Title: G3Q613 Thioredoxin in Gasterosteus aculeatus

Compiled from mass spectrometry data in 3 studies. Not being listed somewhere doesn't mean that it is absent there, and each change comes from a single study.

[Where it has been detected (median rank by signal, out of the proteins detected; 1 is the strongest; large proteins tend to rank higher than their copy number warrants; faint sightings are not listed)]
gill; no. 130 of 1200 (1 study)
body cavity fluid; no. 48 of 150 (1 study)
liver; no. 160 of 710 (1 study)
body cavity fluid (Gasterosteus aculeatus with Schistocephalus solidus); no. 91 of 180 (1 study)